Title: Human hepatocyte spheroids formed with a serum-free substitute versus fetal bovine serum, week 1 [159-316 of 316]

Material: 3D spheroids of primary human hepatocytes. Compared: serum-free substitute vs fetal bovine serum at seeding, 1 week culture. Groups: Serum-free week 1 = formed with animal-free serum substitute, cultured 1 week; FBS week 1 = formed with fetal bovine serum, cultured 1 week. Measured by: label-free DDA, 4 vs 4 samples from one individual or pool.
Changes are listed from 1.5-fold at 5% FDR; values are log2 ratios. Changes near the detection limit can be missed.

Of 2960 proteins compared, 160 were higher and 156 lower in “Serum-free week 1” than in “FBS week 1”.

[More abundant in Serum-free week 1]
• KGD4 – Alpha-ketoglutarate dehydrogenase component 4: +0.8, 4/4 agree
• AKR1B1 – Aldo-keto reductase family 1 member B1: +0.8, 4/4 agree
• NDRG1 – Protein NDRG1: +0.8, 4/4 agree
• TOMM22 – Mitochondrial import receptor subunit TOM22 homolog: +0.8, 4/4 agree
• TMBIM1 – Protein lifeguard 3: +0.8, 4/4 agree
• VNN1 – Pantetheinase: +0.8, 4/4 agree
• SLC25A18 – Mitochondrial glutamate carrier 2: +0.8, 4/4 agree
• GFM2 – Ribosome-releasing factor 2, mitochondrial: +0.8, 2/2 agree
• NDUFAF4 – NADH dehydrogenase [ubiquinone] 1 alpha subcomplex assembly factor 4: +0.8, 4/4 agree
• MGLL – Monoglyceride lipase: +0.8, 4/4 agree
• SDCBP – Syntenin-1: +0.8, 4/4 agree
• ETNPPL – Ethanolamine-phosphate phospho-lyase: +0.8, 4/4 agree
• FAM3C – Protein FAM3C: +0.8, 4/4 agree
• GPX4 – Phospholipid hydroperoxide glutathione peroxidase GPX4: +0.8, 4/4 agree
• PI4K2A – Phosphatidylinositol 4-kinase type 2-alpha: +0.8, 4/4 agree
• FLAD1 – FAD synthase: +0.8, 4/4 agree
• MARCKS – Myristoylated alanine-rich C-kinase substrate: +0.8, 4/4 agree
• SPPL2A – Signal peptide peptidase-like 2A: +0.8, 4/4 agree
• DNAJB12 – DnaJ homolog subfamily B member 12: +0.8, 4/4 agree
• ITGAV – Integrin alpha-V: +0.8, 4/4 agree
• RALB – Ras-related protein Ral-B: +0.7, 4/4 agree
• LGALS1 – Galectin-1: +0.7, 4/4 agree
• RRAS – Ras-related protein R-Ras: +0.7, 3/3 agree
• GIPC1 – PDZ domain-containing protein GIPC1: +0.7, 4/4 agree
• VDAC2 – Non-selective voltage-gated ion channel VDAC2: +0.7, 4/4 agree
• BZW1 – eIF5-mimic protein 2: +0.7, 4/4 agree
• PLIN3 – Perilipin-3: +0.7, 4/4 agree
• TOM1 – Target of Myb1 membrane trafficking protein: +0.7, 4/4 agree
• NPTN – Neuroplastin: +0.7, 4/4 agree
• ACSL3 – Fatty acid CoA ligase Acsl3: +0.7, 4/4 agree
• FOXRED1 – FAD-dependent oxidoreductase domain-containing protein 1: +0.7, 4/4 agree
• RAB10 – Ras-related protein Rab-10: +0.7, 4/4 agree
• TIMMDC1 – Complex I assembly factor TIMMDC1, mitochondrial: +0.7, 4/4 agree
• DHRS3 – Short-chain dehydrogenase/reductase 3: +0.7, 4/4 agree
• ITGA6 – Integrin alpha-6: +0.7, 4/4 agree
• IPO9 – Importin-9: +0.7, 4/4 agree
• MCU – Calcium uniporter protein, mitochondrial: +0.7, 4/4 agree
• AZGP1 – Zinc-alpha-2-glycoprotein: +0.7, 4/4 agree
• SCAMP2 – Secretory carrier-associated membrane protein 2: +0.7, 4/4 agree
• SERPING1 – Plasma protease C1 inhibitor: +0.7, 4/4 agree
• SNAP23 – Synaptosomal-associated protein 23: +0.7, 4/4 agree
• GK/GK3 – Glycerol kinase: +0.7, 4/4 agree
• COMTD1 – Catechol O-methyltransferase domain-containing protein 1: +0.7, 4/4 agree
• P3H1 – Prolyl 3-hydroxylase 1: +0.7, 4/4 agree
• APOA5 – Apolipoprotein A-V: +0.7, 4/4 agree
• LIMA1 – LIM domain and actin-binding protein 1: +0.7, 4/4 agree
• SDC4 – Syndecan-4: +0.7, 4/4 agree
• BCAT2 – Branched-chain-amino-acid aminotransferase, mitochondrial: +0.7, 4/4 agree
• NUP160 – Nuclear pore complex protein Nup160: +0.7, 4/4 agree
• BZW2 – eIF5-mimic protein 1: +0.7, 4/4 agree
• TMEM14C – Transmembrane protein 14C: +0.7, 4/4 agree
• ERMP1 – Endoplasmic reticulum metallopeptidase 1: +0.7, 4/4 agree
• IDH3A – Isocitrate dehydrogenase [NAD] subunit alpha, mitochondrial: +0.6, 4/4 agree
• HPCAL1/HPCA – Hippocalcin-like protein 1: +0.6, 4/4 agree
• NFU1 – NFU1 iron-sulfur cluster scaffold homolog, mitochondrial: +0.6, 3/3 agree
• UGT1A3 – UDP-glucuronosyltransferase 1A3: +0.6, 4/4 agree
• S100A6 – Protein S100-A6: +0.6, 4/4 agree
• HGS – Hepatocyte growth factor-regulated tyrosine kinase substrate: +0.6, 4/4 agree
• TJP3 – Tight junction protein ZO-3: +0.6, 4/4 agree
• NDUFAF3 – NADH dehydrogenase [ubiquinone] 1 alpha subcomplex assembly factor 3: +0.6, 4/4 agree
• STX7 – Syntaxin-7: +0.6, 4/4 agree
• MTOR – Serine/threonine-protein kinase mTOR: +0.6, 4/4 agree
• CHMP4B – Charged multivesicular body protein 4b: +0.6, 4/4 agree
• HLA-B – HLA class I histocompatibility antigen, B alpha chain: +0.6, 4/4 agree
• CAD – Multifunctional protein CAD: +0.6, 4/4 agree
• INF2 – Inverted formin-2: +0.6, 4/4 agree
• XPNPEP1 – Xaa-Pro aminopeptidase 1: +0.6, 4/4 agree
• KPNA4 – Importin subunit alpha-3: +0.6, 4/4 agree
• NT5E – 5'-nucleotidase: +0.6, 4/4 agree
• SLC25A15 – Mitochondrial ornithine transporter 1: +0.6, 4/4 agree
• NCEH1 – Neutral cholesterol ester hydrolase 1: +0.6, 4/4 agree
• ITGB1 – Integrin beta-1: +0.6, 4/4 agree
• NOP2 – 28S rRNA (cytosine(4447)-C(5))-methyltransferase: +0.6, 4/4 agree
• SUMO1/SUMO1P1 – Small ubiquitin-related modifier 1: +0.6, 2/2 agree
• TMED5 – Transmembrane emp24 domain-containing protein 5: +0.6, 4/4 agree
• UCHL1 – Ubiquitin carboxyl-terminal hydrolase isozyme L1: +0.6, 4/4 agree
• STX12 – Syntaxin-12: +0.6, 4/4 agree
• SLC27A4 – Long-chain fatty acid transport protein 4: +0.6, 4/4 agree
• GBA1 – Lysosomal acid glucosylceramidase: +0.6, 4/4 agree
• TM9SF3 – Transmembrane 9 superfamily member 3: +0.6, 4/4 agree
• B2M – Beta-2-microglobulin: +0.6, 4/4 agree
• EPDR1 – Mammalian ependymin-related protein 1: +0.6, 4/4 agree
• TOMM40 – Mitochondrial import receptor subunit TOM40 homolog: +0.6, 4/4 agree
• COMMD5 – COMM domain-containing protein 5: +0.6, 3/3 agree

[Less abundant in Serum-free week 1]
• CYP3A4 – Cytochrome P450 3A4: -0.8, 4/4 agree
• AKR1C1 – Aldo-keto reductase family 1 member C1: -0.8, 4/4 agree
• PKLR – Pyruvate kinase PKLR: -0.8, 4/4 agree
• HDAC6 – Protein deacetylase HDAC6: -0.8, 4/4 agree
• ERG28 – Ergosterol biosynthetic protein 28 homolog: -0.8, 2/2 agree
• GPD1 – Glycerol-3-phosphate dehydrogenase [NAD(+)], cytoplasmic: -0.8, 4/4 agree
• ANXA13 – Annexin A13: -0.8, 2/2 agree
• IFIT1 – Antiviral innate immune response effector IFIT1: -0.8, 4/4 agree
• BHMT2 – S-methylmethionine--homocysteine S-methyltransferase BHMT2: -0.8, 4/4 agree
• LDHB – L-lactate dehydrogenase B chain: -0.8, 4/4 agree
• STBD1 – Starch-binding domain-containing protein 1: -0.8, 4/4 agree
• AKR1D1 – Aldo-keto reductase family 1 member D1: -0.8, 4/4 agree
• ASPDH – Aspartate dehydrogenase domain-containing protein: -0.8, 4/4 agree
• ATOX1 – Copper transport protein ATOX1: -0.8, 4/4 agree
• FBP1 – Fructose-1,6-bisphosphatase 1: -0.8, 4/4 agree
• RANBP1 – Ran-specific GTPase-activating protein: -0.8, 4/4 agree
• GCLC – Glutamate--cysteine ligase catalytic subunit: -0.7, 4/4 agree
• ORM2 – Alpha-1-acid glycoprotein 2: -0.7, 4/4 agree
• AAMDC – Mth938 domain-containing protein: -0.7, 4/4 agree
• UROC1 – Urocanate hydratase: -0.7, 4/4 agree
• FN3K – Fructosamine-3-kinase: -0.7, 4/4 agree
• AKR1B10 – Aldo-keto reductase family 1 member B10: -0.7, 4/4 agree
• ALDH8A1 – 2-aminomuconic semialdehyde dehydrogenase: -0.7, 4/4 agree
• FTCD – Formimidoyltransferase-cyclodeaminase: -0.7, 4/4 agree
• F9 – Coagulation factor IX: -0.7, 4/4 agree
• DHRS2 – Dehydrogenase/reductase SDR family member 2, mitochondrial: -0.7, 4/4 agree
• ADH5 – Alcohol dehydrogenase class-3: -0.7, 4/4 agree
• APOE – Apolipoprotein E: -0.7, 4/4 agree
• PCBD1 – Pterin-4-alpha-carbinolamine dehydratase: -0.7, 4/4 agree
• NQO2 – Ribosyldihydronicotinamide dehydrogenase [quinone]: -0.7, 4/4 agree
• HMOX1 – Heme oxygenase 1: -0.7, 2/2 agree
• DPYS – Dihydropyrimidinase: -0.7, 4/4 agree
• SOD1 – Superoxide dismutase [Cu-Zn]: -0.7, 4/4 agree
• SELENBP1 – Methanethiol oxidase: -0.7, 4/4 agree
• ENTPD5 – Nucleoside diphosphate phosphatase ENTPD5: -0.7, 4/4 agree
• FAM50A – Protein FAM50A: -0.7, 4/4 agree
• CMBL – Carboxymethylenebutenolidase homolog: -0.7, 4/4 agree
• APOC2 – Apolipoprotein C-II: -0.7, 4/4 agree
• MGMT – Methylated-DNA--protein-cysteine methyltransferase: -0.7, 4/4 agree
• RIDA – 2-iminobutanoate/2-iminopropanoate deaminase: -0.7, 4/4 agree
• ALDH1A1 – Aldehyde dehydrogenase 1A1: -0.7, 4/4 agree
• PSAT1 – Phosphoserine aminotransferase: -0.7, 4/4 agree
• OSTC – Oligosaccharyltransferase complex subunit OSTC: -0.7, 4/4 agree
• TPMT – Thiopurine S-methyltransferase: -0.7, 4/4 agree
• CLU – Clusterin: -0.6, 4/4 agree
• OPLAH – 5-oxoprolinase: -0.6, 4/4 agree
• FGD4 – FYVE, RhoGEF and PH domain-containing protein 4: -0.6, 3/3 agree
• LANCL2 – LanC-like protein 2: -0.6, 4/4 agree
• CSRP1 – Cysteine and glycine-rich protein 1: -0.6, 4/4 agree
• ADI1 – Acireductone dioxygenase: -0.6, 4/4 agree
• GALM – Galactose mutarotase: -0.6, 4/4 agree
• PROS1 – Vitamin K-dependent protein S: -0.6, 4/4 agree
• ADH4 – All-trans-retinol dehydrogenase [NAD(+)] ADH4: -0.6, 4/4 agree
• IFITM3 – Interferon-induced transmembrane protein 3: -0.6, 4/4 agree
• APOH – Beta-2-glycoprotein 1: -0.6, 4/4 agree
• PAICS – Bifunctional phosphoribosylaminoimidazole carboxylase/phosphoribosylaminoimidazole succinocarboxamide synthetase: -0.6, 4/4 agree
• HAAO – 3-hydroxyanthranilate 3,4-dioxygenase: -0.6, 4/4 agree
• GALT – Galactose-1-phosphate uridylyltransferase: -0.6, 4/4 agree
• PSMD10 – 26S proteasome non-ATPase regulatory subunit 10: -0.6, 3/3 agree
• SERPINC1 – Antithrombin-III: -0.6, 4/4 agree
• TUBB8 – Tubulin beta-8 chain: -0.6, 4/4 agree
• HSPA1A/HSPA1B – Heat shock 70 kDa protein 1A: -0.6, 4/4 agree
• ADH1A – Alcohol dehydrogenase 1A: -0.6, 4/4 agree
• LGMN – Legumain: -0.6, 4/4 agree
• STARD10 – START domain-containing protein 10: -0.6, 4/4 agree
• CYP2B6 – Cytochrome P450 2B6: -0.6, 4/4 agree
• PTPN11 – Tyrosine-protein phosphatase non-receptor type 11: -0.6, 4/4 agree
• GSTT1 – Glutathione S-transferase theta-1: -0.6, 4/4 agree
• F11R – Junctional adhesion molecule A: -0.6, 4/4 agree
• RNASET2 – Ribonuclease T2: -0.6, 3/3 agree
• MRPL43 – Large ribosomal subunit protein mL43: -0.6, 2/2 agree
• GSTA1 – Glutathione S-transferase A1: -0.6, 4/4 agree
• CNN3 – Calponin-3: -0.6, 4/4 agree
• CDK5 – Cyclin-dependent kinase 5: -0.6, 4/4 agree